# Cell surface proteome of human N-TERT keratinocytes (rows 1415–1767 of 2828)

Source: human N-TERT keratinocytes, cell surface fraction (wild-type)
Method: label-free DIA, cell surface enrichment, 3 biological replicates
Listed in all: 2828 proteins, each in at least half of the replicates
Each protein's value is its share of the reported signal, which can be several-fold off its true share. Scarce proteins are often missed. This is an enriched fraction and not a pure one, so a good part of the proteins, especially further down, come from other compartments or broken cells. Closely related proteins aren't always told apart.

rank	gene_name	name	abundance (ppm)	known_location
1415	HDGFL2	Hepatoma-derived growth factor-related protein 2	44	nucleus and cytoplasm
1416	SLC7A8	Large neutral amino acids transporter small subunit 2	44	cell membrane and basolateral cell membrane
1417	GSK3B	Glycogen synthase kinase-3 beta	44	cytoplasm and nucleus
1418	CNP	2',3'-cyclic-nucleotide 3'-phosphodiesterase	44	membrane and melanosome
1419	PSEN1	Presenilin-1	44	endoplasmic reticulum and Golgi
1420	RNMT	mRNA cap guanine-N(7) methyltransferase	44	nucleus
1421	PDCD4	Programmed cell death protein 4	44	nucleus and cytoplasm
1422	SEZ6L2	Seizure 6-like protein 2	44	cell membrane and endoplasmic reticulum
1423	BAX	Apoptosis regulator BAX	44	mitochondrion and cytoplasm
1424	PREB	Guanine nucleotide-exchange factor SEC12	44	endoplasmic reticulum and nucleus
1425	COX5B	Cytochrome c oxidase subunit 5B, mitochondrial	44	mitochondrion
1426	STBD1	Starch-binding domain-containing protein 1	44	preautophagosomal structure membrane and endoplasmic reticulum
1427	CDA	Cytidine deaminase	44	
1428	SCO2	Protein SCO2 homolog, mitochondrial	44	mitochondrion
1429	TEX2	Testis-expressed protein 2	44	endoplasmic reticulum and nucleus
1430	RRAS2	Ras-related protein R-Ras2	44	cell membrane and Golgi
1431	RAB9A	Ras-related protein Rab-9A	44	cell membrane and endoplasmic reticulum
1432	CTSZ	Cathepsin Z	44	lysosome
1433	EFNA4	Ephrin-A4	44	cell membrane and secreted
1434	PLCB3	1-phosphatidylinositol 4,5-bisphosphate phosphodiesterase beta-3	44	cytoplasm and membrane
1435	NAPA	Alpha-soluble NSF attachment protein	44	cell membrane
1436	PODXL	Podocalyxin	44	apical cell membrane and cell projection
1437	MME	Neprilysin	43	cell membrane
1438	FAM3C	Protein FAM3C	43	secreted and cytoplasmic vesicle
1439	LRRC8D	Volume-regulated anion channel subunit LRRC8D	43	cell membrane and endoplasmic reticulum
1440	TCOF1	Treacle protein	43	nucleus and nucleolus
1441	ATP6V1B2	V-type proton ATPase subunit B, brain isoform	43	apical cell membrane and melanosome
1442	PSMC2	26S proteasome regulatory subunit 7	43	cytoplasm
1443	CBARP	Voltage-dependent calcium channel beta subunit-associated regulatory protein	43	cytoplasmic vesicle and secretory vesicle
1444	PIK3C3	Phosphatidylinositol 3-kinase catalytic subunit type 3	43	midbody and late endosome
1445	KIF13A	Kinesin-like protein KIF13A	43	cytoplasm and cytoskeleton
1446	PSMD4	26S proteasome non-ATPase regulatory subunit 4	43	
1447	PTPN13	Tyrosine-protein phosphatase non-receptor type 13	43	cytoplasm and cytoskeleton
1448	ARFGAP1	ADP-ribosylation factor GTPase-activating protein 1	43	cytoplasm and Golgi
1449	BACE2	Beta-secretase 2	43	cell membrane and Golgi
1450	TTYH3	Protein tweety homolog 3	43	cell membrane
1451	PRPS1	Ribose-phosphate pyrophosphokinase 1	43	
1452	FLOT1	Flotillin-1	43	cell membrane and endosome
1453	MIA3	Transport and Golgi organization protein 1 homolog	43	endoplasmic reticulum
1454	TES	Testin	43	cytoplasm and cell junction
1455	THSD4	Thrombospondin type-1 domain-containing protein 4	43	secreted and extracellular space
1456	SLC5A3	Sodium/myo-inositol cotransporter	43	apical cell membrane and basolateral cell membrane
1457	GFM1	Elongation factor G, mitochondrial	43	mitochondrion
1458	GCN1	Stalled ribosome sensor GCN1	43	cytoplasm
1459	NRCAM	Neuronal cell adhesion molecule	43	cell membrane and cell projection
1460	KARS1	Lysine--tRNA ligase	42	cytoplasm and cytosol
1461	LHFPL2	LHFPL tetraspan subfamily member 2 protein	42	membrane
1462	HDHD3	Haloacid dehalogenase-like hydrolase domain-containing protein 3	42	
1463	ATP13A1	Endoplasmic reticulum transmembrane helix translocase	42	endoplasmic reticulum
1464	LASP1	LIM and SH3 domain protein 1	42	cytoplasm and cell cortex
1465	RPS27	Small ribosomal subunit protein eS27	42	cytoplasm and nucleus
1466	ZC3HAV1	Zinc finger CCCH-type antiviral protein 1	42	cytoplasm and nucleus
1467	RAB33B	Ras-related protein Rab-33B	42	Golgi and preautophagosomal structure membrane
1468	PSMA2	Proteasome subunit alpha type-2	42	cytoplasm and nucleus
1469	DERL2	Derlin-2	42	endoplasmic reticulum
1470	AKAP12	A-kinase anchor protein 12	42	cytoplasm and cell cortex
1471	POFUT1	GDP-fucose protein O-fucosyltransferase 1	41	endoplasmic reticulum
1472	CTPS1	CTP synthase 1	41	cytoplasm and cytosol
1473	DNAJC10	DnaJ homolog subfamily C member 10	41	endoplasmic reticulum
1474	ILVBL	2-hydroxyacyl-CoA lyase 2	41	endoplasmic reticulum
1475	APLP2	Amyloid beta precursor like protein 2	41	cell membrane and nucleus
1476	RRAGC	Ras-related GTP-binding protein C	41	cytoplasm and nucleus
1477	UBR4	E3 ubiquitin-protein ligase UBR4	41	cytoplasm and cytoskeleton
1478	TMF1	TATA element modulatory factor	41	cytoplasm and nucleus
1479	CAMK2D	Calcium/calmodulin-dependent protein kinase type II subunit delta	41	cell membrane and sarcolemma
1480	DDX39B	Spliceosome RNA helicase DDX39B	41	nucleus and cytoplasm
1481	GRHPR	Glyoxylate reductase/hydroxypyruvate reductase	41	
1482	NT5C3A	Cytosolic 5'-nucleotidase 3A	41	cytoplasm and endoplasmic reticulum
1483	TMED1	Transmembrane emp24 domain-containing protein 1	41	cell membrane and endoplasmic reticulum
1484	SLC4A11	Solute carrier family 4 member 11	40	cell membrane and basolateral cell membrane
1485	VPS13C	Intermembrane lipid transfer protein VPS13C	40	mitochondrion and lipid droplet
1486	VPS26A	Vacuolar protein sorting-associated protein 26A	40	cytoplasm and endosome membrane
1487	ABCE1	ATP-binding cassette sub-family E member 1	40	cytoplasm and mitochondrion
1488	RTKN	Rhotekin	40	
1489	CYP20A1	Cytochrome P450 20A1	40	membrane
1490	UNC45A	Protein unc-45 homolog A	40	cytoplasm and perinuclear region
1491	SEPTIN7	Septin-7	40	cytoplasm and chromosome
1492	GOPC	Golgi-associated PDZ and coiled-coil motif-containing protein	40	cytoplasm and Golgi
1493	CERS6	Ceramide synthase 6	40	endoplasmic reticulum
1494	GCDH	Glutaryl-CoA dehydrogenase, mitochondrial	40	mitochondrion
1495	VPS4B	Vacuolar protein sorting-associated protein 4B	40	late endosome membrane
1496	PSMC5	26S proteasome regulatory subunit 8	40	cytoplasm and nucleus
1497	FLII	Protein flightless-1 homolog	40	nucleus and cytoplasm
1498	PLSCR3	Phospholipid scramblase 3	40	mitochondrion and nucleus
1499	KCT2	Keratinocyte-associated transmembrane protein 2	40	membrane
1500	OGA	Protein O-GlcNAcase	40	nucleus and cytoplasm
1501	MAN2A1	Alpha-mannosidase 2	40	Golgi
1502	PTRH2	Peptidyl-tRNA hydrolase 2, mitochondrial	40	mitochondrion
1503	SNRNP70	U1 small nuclear ribonucleoprotein 70 kDa	40	nucleus and nucleoplasm
1504	IDH1	Isocitrate dehydrogenase [NADP] cytoplasmic	40	cytoplasm and cytosol
1505	PI4KA	Phosphatidylinositol 4-kinase alpha	40	cytoplasm and cell membrane
1506	SAA1	Serum amyloid A-1 protein	39	secreted
1507	NUP214	Nuclear pore complex protein Nup214	39	nucleus and nuclear pore complex
1508	PSMD13	26S proteasome non-ATPase regulatory subunit 13	39	
1509	HNRNPA1	Heterogeneous nuclear ribonucleoprotein A1	39	nucleus and cytoplasm
1510	ATP13A2	Polyamine-transporting ATPase 13A2	39	lysosome and late endosome membrane
1511	PCYOX1L	Prenylcysteine oxidase 1-like	39	secreted
1512	SRSF4	Serine/arginine-rich splicing factor 4	39	nucleus
1513	LARS2	Leucine--tRNA ligase, mitochondrial	39	mitochondrion
1514	STXBP3	Syntaxin-binding protein 3	39	cytoplasm and cytosol
1515	AAAS	Aladin	39	nucleus and nuclear pore complex
1516	STX8	Syntaxin-8	39	membrane
1517	PARK7	Parkinson disease protein 7	39	cell membrane and cytoplasm
1518	LUC7L/LUC7L2	Putative RNA-binding protein Luc7-like 1	39	
1519	CNNM2	Metal transporter CNNM2	39	cell membrane
1520	CDK11B/CDK11A	Cyclin-dependent kinase 11B	39	cytoplasm and nucleus
1521	UBE2V1/UBE2V2	Ubiquitin-conjugating enzyme E2 variant 1	39	nucleus
1522	RUFY1	RUN and FYVE domain-containing protein 1	39	early endosome membrane
1523	PPP2CB/PPP2CA	Serine/threonine-protein phosphatase 2A catalytic subunit beta isoform	38	cytoplasm and nucleus
1524	RARS1	Arginine--tRNA ligase, cytoplasmic	38	cytoplasm and cytosol
1525	PFKL	ATP-dependent 6-phosphofructokinase, liver type	38	cytoplasm
1526	TARDBP	TAR DNA-binding protein 43	38	nucleus and cytoplasm
1527	RAB2B	Ras-related protein Rab-2B	38	cell membrane and endoplasmic reticulum
1528	ATP11A	Phospholipid-transporting ATPase IH	38	cell membrane and early endosome
1529	GRPEL1	GrpE protein homolog 1, mitochondrial	38	mitochondrion
1530	EIF2S1	Eukaryotic translation initiation factor 2 subunit 1	38	cytoplasm and stress granule
1531	RPL6	Large ribosomal subunit protein eL6	38	cytoplasm and cytosol
1532	TRIP6	Thyroid receptor-interacting protein 6	38	cytoplasm and cytoskeleton
1533	MSH2	DNA mismatch repair protein Msh2	38	nucleus and chromosome
1534	MYO18A	Unconventional myosin-XVIIIa	38	Golgi and cytoplasm
1535	PRKAR2A	cAMP-dependent protein kinase type II-alpha regulatory subunit	38	cytoplasm and cell membrane
1536	MYO6	Unconventional myosin-VI	38	Golgi and nucleus
1537	STING1	Stimulator of interferon genes protein	38	endoplasmic reticulum and cytoplasm
1538	MPRIP	Myosin phosphatase Rho-interacting protein	38	cytoplasm and cytoskeleton
1539	MYORG	Myogenesis-regulating glycosidase	38	nucleus and endoplasmic reticulum
1540	ICAM5	Intercellular adhesion molecule 5	38	membrane
1541	SNX18	Sorting nexin-18	37	endomembrane system and endosome membrane
1542	DTYMK	Thymidylate kinase	37	
1543	ST13/ST13P4	Hsc70-interacting protein	37	cytoplasm
1544	EHD4	EH domain-containing protein 4	37	early endosome membrane and recycling endosome membrane
1545	CSNK1A1	Casein kinase I isoform alpha	37	cytoplasm and cytoskeleton
1546	IDH3B	Isocitrate dehydrogenase [NAD] subunit beta, mitochondrial	37	mitochondrion
1547	KPNA4	Importin subunit alpha-3	37	cytoplasm and nucleus
1548	TDRKH	Tudor and KH domain-containing protein	37	cytoplasm and mitochondrion
1549	MTG2	Mitochondrial ribosome-associated GTPase 2	37	mitochondrion
1550	YIPF4	Protein YIPF4	37	Golgi
1551	PRXL2A	Peroxiredoxin-like 2A	37	cytoplasm and secreted
1552	RAB5A	Ras-related protein Rab-5A	37	cell membrane and early endosome membrane
1553	FAM83H	Protein FAM83H	37	cytoplasm and cytoskeleton
1554	ERLIN1	Erlin-1	37	endoplasmic reticulum
1555	ERGIC2	Endoplasmic reticulum-Golgi intermediate compartment protein 2	37	endoplasmic reticulum and Golgi
1556	GOLGB1	Golgin subfamily B member 1	37	Golgi
1557	GPX8	Probable glutathione peroxidase 8	37	membrane
1558	PCDHGC3	Protocadherin gamma-C3	37	cell membrane
1559	ABHD16A	Phosphatidylserine lipase ABHD16A	36	membrane
1560	MINPP1	Multiple inositol polyphosphate phosphatase 1	36	endoplasmic reticulum and secreted
1561	SPECC1L	Cytospin-A	36	cytoplasm and cytoskeleton
1562	RPRD1B	Regulation of nuclear pre-mRNA domain-containing protein 1B	36	nucleus
1563	PGAM1	Phosphoglycerate mutase 1	36	
1564	DNAJC7	DnaJ homolog subfamily C member 7	36	cytoplasm and nucleus
1565	BDKRB2	B2 bradykinin receptor	36	cell membrane
1566	CCT6A	T-complex protein 1 subunit zeta	36	cytoplasm
1567	PNPLA6	Patatin-like phospholipase domain-containing protein 6	36	endoplasmic reticulum
1568	FHL2	Four and a half LIM domains protein 2	36	cytoplasm and nucleus
1569	YARS1	Tyrosine--tRNA ligase, cytoplasmic	36	cytoplasm and nucleus
1570	RPL15	Large ribosomal subunit protein eL15	36	cytoplasm
1571	CORO1B	Coronin-1B	36	cytoplasm and cytoskeleton
1572	MBLAC2	Acyl-coenzyme A thioesterase MBLAC2	36	endoplasmic reticulum and cell membrane
1573	SEC11A	Signal peptidase complex catalytic subunit SEC11A	35	endoplasmic reticulum
1574	DLGAP4	Disks large-associated protein 4	35	membrane
1575	DCUN1D3	DCN1-like protein 3	35	cell membrane and cytoplasm
1576	ATP6V0A1	V-type proton ATPase 116 kDa subunit a 1	35	cytoplasmic vesicle and clathrin-coated vesicle membrane
1577	ARFIP1	Arfaptin-1	35	Golgi
1578	SEPTIN2	Septin-2	35	cytoplasm and cytoskeleton
1579	CLPX	ATP-dependent clpX-like chaperone, mitochondrial	35	mitochondrion
1580	CDK5RAP3	CDK5 regulatory subunit-associated protein 3	35	endoplasmic reticulum and cytoplasm
1581	PPA2	Inorganic pyrophosphatase 2, mitochondrial	35	mitochondrion
1582	PSMB2	Proteasome subunit beta type-2	35	cytoplasm and nucleus
1583	PPP1CC/PPP1CA/PPP1CB	Serine/threonine-protein phosphatase PP1-gamma catalytic subunit	35	cytoplasm and nucleus
1584	KRT15	Keratin, type I cytoskeletal 15	35	
1585	ELAVL1	ELAV-like protein 1	35	cytoplasm and nucleus
1586	ACVR2A	Activin receptor type-2A	35	cell membrane
1587	PFN2	Profilin-2	35	cytoplasm and cytoskeleton
1588	SUMF2	Inactive C-alpha-formylglycine-generating enzyme 2	35	endoplasmic reticulum
1589	MTHFD2	Bifunctional methylenetetrahydrofolate dehydrogenase/cyclohydrolase, mitochondrial	35	mitochondrion
1590	AARS2	Alanine--tRNA ligase, mitochondrial	35	mitochondrion
1591	MYLK	Myosin light chain kinase, smooth muscle	35	cytoplasm and cell projection
1592	IBA57	Iron-sulfur cluster assembly factor IBA57, mitochondrial	35	mitochondrion
1593	LYPLA2	Acyl-protein thioesterase 2	35	cytoplasm
1594	CARS1	Cysteine--tRNA ligase, cytoplasmic	35	cytoplasm
1595	MTOR	Serine/threonine-protein kinase mTOR	35	lysosome and endoplasmic reticulum
1596	FAM168A	Protein FAM168A	35	
1597	STRAP	Serine-threonine kinase receptor-associated protein	35	cytoplasm and nucleus
1598	TMT1A	Thiol S-methyltransferase TMT1A	34	lipid droplet and endoplasmic reticulum
1599	CSDE1	Cold shock domain-containing protein E1	34	cytoplasm and stress granule
1600	PAK2	Serine/threonine-protein kinase PAK 2	34	cytoplasm and nucleus
1601	ERLEC1	Endoplasmic reticulum lectin 1	34	endoplasmic reticulum
1602	KRT6B	Keratin, type II cytoskeletal 6B	34	
1603	WASF2	Actin-binding protein WASF2	34	cytoplasm and cytoskeleton
1604	MAP4K4	Mitogen-activated protein kinase kinase kinase kinase 4	34	cytoplasm
1605	PCCB	Propionyl-CoA carboxylase beta chain, mitochondrial	34	mitochondrion
1606	SAMHD1	Deoxynucleoside triphosphate triphosphohydrolase SAMHD1	34	nucleus and chromosome
1607	PMM2	Phosphomannomutase 2	34	cytoplasm
1608	KRT3/KRT2/KRT76	Keratin, type II cytoskeletal 3	34	
1609	EIF2S3	Eukaryotic translation initiation factor 2 subunit 3	34	cytoplasm and cytosol
1610	LTA4H	Leukotriene A-4 hydrolase	34	cytoplasm
1611	RHBDD1	Rhomboid-related protein 4	34	endoplasmic reticulum and mitochondrion
1612	ANXA4	Annexin A4	34	zymogen granule membrane
1613	PPP1CA	Serine/threonine-protein phosphatase PP1-alpha catalytic subunit	34	cytoplasm and nucleus
1614	BUB3	Mitotic checkpoint protein BUB3	34	nucleus and chromosome
1615	UBA6	Ubiquitin-like modifier-activating enzyme 6	34	
1616	PHB2	Prohibitin-2	34	mitochondrion and cytoplasm
1617	RPLP0P6	Putative ribosomal protein uL10-like	34	
1618	LIN7C	Protein lin-7 homolog C	34	cell membrane and basolateral cell membrane
1619	TAGLN	Transgelin	34	cytoplasm
1620	SEL1L	Protein sel-1 homolog 1	34	endoplasmic reticulum
1621	EIF3D	Eukaryotic translation initiation factor 3 subunit D	34	cytoplasm
1622	HIP1R	Huntingtin-interacting protein 1-related protein	34	cytoplasm and perinuclear region
1623	H6PD	GDH/6PGL endoplasmic bifunctional protein	33	endoplasmic reticulum
1624	TMED3	Transmembrane emp24 domain-containing protein 3	33	endoplasmic reticulum and Golgi
1625	HSP90AB2P	Putative heat shock protein HSP 90-beta 2	33	cytoplasm
1626	RPL14	Large ribosomal subunit protein eL14	33	cytoplasm
1627	CKAP5	Cytoskeleton-associated protein 5	33	cytoplasm and cytoskeleton
1628	CAPRIN1	Caprin-1	33	cytoplasm and cytoplasmic ribonucleoprotein granule
1629	FAM114A1	Protein NOXP20	33	cytoplasm
1630	RPL18	Large ribosomal subunit protein eL18	33	cytoplasm and cytosol
1631	RBM39	RNA-binding protein 39	33	nucleus
1632	CNN3	Calponin-3	33	
1633	HSDL1	Inactive hydroxysteroid dehydrogenase-like protein 1	33	mitochondrion
1634	LRRC59	Leucine-rich repeat-containing protein 59	33	microsome membrane and endoplasmic reticulum
1635	UBE2M	NEDD8-conjugating enzyme Ubc12	33	
1636	NBAS	NBAS subunit of NRZ tethering complex	33	cytoplasm and endoplasmic reticulum
1637	FBXO22	F-box only protein 22	33	cytoplasm and nucleus
1638	TCEAL4	Transcription elongation factor A protein-like 4	33	nucleus
1639	PTPN11	Tyrosine-protein phosphatase non-receptor type 11	33	cytoplasm and nucleus
1640	SLC43A3	Equilibrative nucleobase transporter 1	33	basolateral cell membrane
1641	WRNIP1	ATPase WRNIP1	33	nucleus and cytoplasm
1642	TMEM106B	Transmembrane protein 106B	33	late endosome membrane and lysosome
1643	MTFP1	Mitochondrial fission process protein 1	33	mitochondrion
1644	MYH14	Myosin-14	33	
1645	RDH10	Retinol dehydrogenase 10	33	microsome membrane and endoplasmic reticulum
1646	TRABD	TraB domain-containing protein	33	
1647	PSMA1	Proteasome subunit alpha type-1	33	cytoplasm and nucleus
1648	PRPF40A	Pre-mRNA-processing factor 40 homolog A	33	nucleus
1649	CLSTN1	Calsyntenin-1	33	postsynaptic cell membrane and endoplasmic reticulum
1650	SNX33	Sorting nexin-33	33	cytoplasm and cytosol
1651	EXOC8	Exocyst complex component 8	32	cytoplasm and perinuclear region
1652	PRKCI	Protein kinase C iota type	32	cytoplasm and membrane
1653	FSTL1	Follistatin-related protein 1	32	secreted
1654	BTN3A2	Butyrophilin subfamily 3 member A2	32	cell membrane
1655	UFSP2	Ufm1-specific protease 2	32	endoplasmic reticulum and cytoplasm
1656	PGLS	6-phosphogluconolactonase	32	cytoplasm
1657	MCM5	DNA replication licensing factor MCM5	32	nucleus and chromosome
1658	TMEM63B	Mechanosensitive cation channel TMEM63B	32	cell membrane and endoplasmic reticulum
1659	SART3	Spliceosome associated factor 3, U4/U6 recycling protein	32	nucleus and nucleoplasm
1660	IL13RA1	Interleukin-13 receptor subunit alpha-1	32	membrane
1661	PSMD8	26S proteasome non-ATPase regulatory subunit 8	32	
1662	CHERP	Calcium homeostasis endoplasmic reticulum protein	32	cytoplasm and perinuclear region
1663	CD2AP	CD2-associated protein	32	cytoplasm and cytoskeleton
1664	HSD17B7	3-keto-steroid reductase/17-beta-hydroxysteroid dehydrogenase 7	32	endoplasmic reticulum
1665	CMC2	COX assembly mitochondrial protein 2 homolog	32	mitochondrion
1666	UBE2K	Ubiquitin-conjugating enzyme E2 K	32	cytoplasm
1667	RAB23	Ras-related protein Rab-23	32	cell membrane and cytoplasm
1668	UBAP2L	Ubiquitin-associated protein 2-like	32	nucleus and chromosome
1669	IGSF9	Protein turtle homolog A	32	cell membrane and synapse
1670	LRRC40	Leucine-rich repeat-containing protein 40	32	
1671	IFIT1	Antiviral innate immune response effector IFIT1	32	cytoplasm
1672	CLIC1	Chloride intracellular channel protein 1	32	nucleus and cytoplasm
1673	SRSF11	Serine/arginine-rich splicing factor 11	32	nucleus
1674	MAPK3	Mitogen-activated protein kinase 3	32	cytoplasm and nucleus
1675	APOO	MICOS complex subunit MIC26	32	mitochondrion and secreted
1676	GALNT7	N-acetylgalactosaminyltransferase 7	32	Golgi
1677	MAPRE1	Microtubule-associated protein RP/EB family member 1	32	cytoplasm and cytoskeleton
1678	OS9	Protein OS-9	32	endoplasmic reticulum
1679	CCDC50	Coiled-coil domain-containing protein 50	32	cytoplasm
1680	PAFAH2	Platelet-activating factor acetylhydrolase 2, cytoplasmic	32	cytoplasm and membrane
1681	FRMD5	FERM domain-containing protein 5	32	membrane and cell junction
1682	STRN	Striatin	32	cytoplasm and membrane
1683	HNRNPUL1	Heterogeneous nuclear ribonucleoprotein U-like protein 1	32	nucleus
1684	RPL13	Large ribosomal subunit protein eL13	32	cytoplasm
1685	VEZT	Vezatin	32	cell membrane and cell projection
1686	AP3M1	AP-3 complex subunit mu-1	32	Golgi and cytoplasmic vesicle membrane
1687	RABL3	Rab-like protein 3	31	
1688	GRSF1	G-rich sequence factor 1	31	mitochondrion and cytoplasm
1689	SEC14L2	SEC14-like protein 2	31	cytoplasm and nucleus
1690	DIAPH1	Protein diaphanous homolog 1	31	cell membrane and cell projection
1691	NUP54	Nucleoporin p54	31	nucleus and nuclear pore complex
1692	NEXN	Nexilin	31	cytoplasm and cytoskeleton
1693	RALB	Ras-related protein Ral-B	31	cell membrane and midbody
1694	RPL26/RPL26L1	Large ribosomal subunit protein uL24	31	cytoplasm
1695	CDH2	Cadherin-2	31	cell membrane and sarcolemma
1696	RETREG3	Reticulophagy regulator 3	31	endoplasmic reticulum
1697	COA7	Cytochrome c oxidase assembly factor 7	31	mitochondrion
1698	PSMD12	26S proteasome non-ATPase regulatory subunit 12	31	
1699	GYS1	Glycogen [starch] synthase, muscle	31	
1700	GET3	ATPase GET3	31	cytoplasm and endoplasmic reticulum
1701	FNDC3B	Fibronectin type III domain-containing protein 3B	31	membrane
1702	SEC23A	Protein transport protein Sec23A	31	cytoplasmic vesicle and copii-coated vesicle membrane
1703	MCM6	DNA replication licensing factor MCM6	31	nucleus and chromosome
1704	ACOT13	Acyl-coenzyme A thioesterase 13	31	cytoplasm and cytosol
1705	AGPAT3	1-acyl-sn-glycerol-3-phosphate acyltransferase gamma	31	endoplasmic reticulum and nucleus
1706	ARHGAP1	Rho GTPase-activating protein 1	31	cytoplasm
1707	ATXN2L	Ataxin-2-like protein	31	membrane and cytoplasm
1708	SRPRA	Signal recognition particle receptor subunit alpha	31	endoplasmic reticulum
1709	SRPX	Sushi repeat-containing protein SRPX	31	cell surface
1710	OSBP	Oxysterol-binding protein 1	30	cytoplasm and cytosol
1711	CPT2	Carnitine O-palmitoyltransferase 2, mitochondrial	30	mitochondrion
1712	PRKD2	Serine/threonine-protein kinase D2	30	cytoplasm and cell membrane
1713	UBE3C	Ubiquitin-protein ligase E3C	30	
1714	CLMP	CXADR-like membrane protein	30	cell junction and tight junction
1715	GRB2	Growth factor receptor-bound protein 2	30	nucleus and cytoplasm
1716	BLVRA	Biliverdin reductase A	30	cytoplasm and cytosol
1717	FERMT1	Fermitin family homolog 1	30	cytoplasm and cytoskeleton
1718	TIMM13	Mitochondrial import inner membrane translocase subunit Tim13	30	mitochondrion
1719	PSMB8	Proteasome subunit beta type-8	30	cytoplasm and nucleus
1720	MMUT	Methylmalonyl-CoA mutase, mitochondrial	30	mitochondrion and cytoplasm
1721	MACROD1	ADP-ribose glycohydrolase MACROD1	30	nucleus
1722	SF3A1	Splicing factor 3A subunit 1	30	nucleus
1723	U2SURP	U2 snRNP-associated SURP motif-containing protein	30	nucleus
1724	PPP1R9B	Neurabin-2	30	cytoplasm and cytoskeleton
1725	ECHDC1	Ethylmalonyl-CoA decarboxylase	30	cytoplasm and cytosol
1726	TCIRG1	V-type proton ATPase 116 kDa subunit a 3	30	membrane
1727	RMDN1	Regulator of microtubule dynamics protein 1	30	cytoplasm and cytoskeleton
1728	GCC2	GRIP and coiled-coil domain-containing protein 2	30	cytoplasm and Golgi
1729	EIF3B	Eukaryotic translation initiation factor 3 subunit B	30	cytoplasm and stress granule
1730	SF1	Splicing factor 1	30	nucleus
1731	EXOC6B	Exocyst complex component 6B	30	
1732	CCDC47	PAT complex subunit CCDC47	30	endoplasmic reticulum and rough endoplasmic reticulum membrane
1733	SEC24B	Protein transport protein Sec24B	30	cytoplasmic vesicle and copii-coated vesicle membrane
1734	COL12A1	Collagen alpha-1(XII) chain	30	secreted and extracellular space
1735	PSMB4	Proteasome subunit beta type-4	30	cytoplasm and nucleus
1736	PSMD6	26S proteasome non-ATPase regulatory subunit 6	30	
1737	BST1	ADP-ribosyl cyclase/cyclic ADP-ribose hydrolase 2	30	cell membrane
1738	SRM	Spermidine synthase	30	
1739	SLAIN2	SLAIN motif-containing protein 2	30	cytoplasm and cytoskeleton
1740	GOLGA4	Golgin subfamily A member 4	30	cytoplasm and Golgi
1741	TCERG1	Transcription elongation regulator 1	30	nucleus
1742	ATP5PB	ATP synthase peripheral stalk subunit b, mitochondrial	30	mitochondrion
1743	XRN2	5'-3' exoribonuclease 2	30	nucleus and nucleolus
1744	PYCARD	Apoptosis-associated speck-like protein containing a CARD	30	cytoplasm and inflammasome
1745	LIMK2	LIM domain kinase 2	30	cytoplasm and cytoskeleton
1746	BMP1	Bone morphogenetic protein 1	30	Golgi and secreted
1747	WDR91	WD repeat-containing protein 91	30	early endosome membrane and late endosome membrane
1748	ACADSB	Short/branched chain specific acyl-CoA dehydrogenase, mitochondrial	30	mitochondrion
1749	PHLDB2	Pleckstrin homology-like domain family B member 2	30	cytoplasm and cell cortex
1750	SEH1L	Nucleoporin SEH1	30	chromosome and centromere
1751	DHX9	ATP-dependent RNA helicase A	30	nucleus and nucleoplasm
1752	MAT2A	S-adenosylmethionine synthase isoform type-2	30	
1753	XPO7	Exportin-7	30	cytoplasm and nucleus
1754	PRSS23	Serine protease 23	30	secreted
1755	PLPBP	Pyridoxal phosphate homeostasis protein	30	
1756	SGTA	Small glutamine-rich tetratricopeptide repeat-containing protein alpha	30	cytoplasm and nucleus
1757	CPNE3	Copine-3	29	nucleus and cytoplasm
1758	AJAP1	Adherens junction-associated protein 1	29	basolateral cell membrane and apical cell membrane
1759	SNTB2	Beta-2-syntrophin	29	membrane and cytoplasmic vesicle
1760	NDUFAF2	NADH dehydrogenase [ubiquinone] 1 alpha subcomplex assembly factor 2	29	mitochondrion
1761	TMEM33	Transmembrane protein 33	29	endoplasmic reticulum and melanosome
1762	HACL1	2-hydroxyacyl-CoA lyase 1	29	peroxisome
1763	MARK2	Serine/threonine-protein kinase MARK2	29	cell membrane and cytoplasm
1764	GM2A	Ganglioside GM2 activator	29	lysosome
1765	SYMPK	Symplekin	29	cytoplasm and cytoskeleton
1766	FAM136A	Protein FAM136A	29	
1767	RRAS	Ras-related protein R-Ras	29	cell membrane